Title: Neurospora crassa 40S ribosomal protein S24 (NCU07182) [Q1K5V9]

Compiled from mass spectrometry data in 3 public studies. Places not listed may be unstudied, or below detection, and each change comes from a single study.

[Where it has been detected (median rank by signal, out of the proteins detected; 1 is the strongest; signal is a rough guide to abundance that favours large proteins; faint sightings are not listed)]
- cultured cells [rank 190 of 3200 (2 studies, 160 to 210)]
- mycelium [rank 280 of 3600 (1 study)]
- conidia [rank 420 of 3600 (1 study)]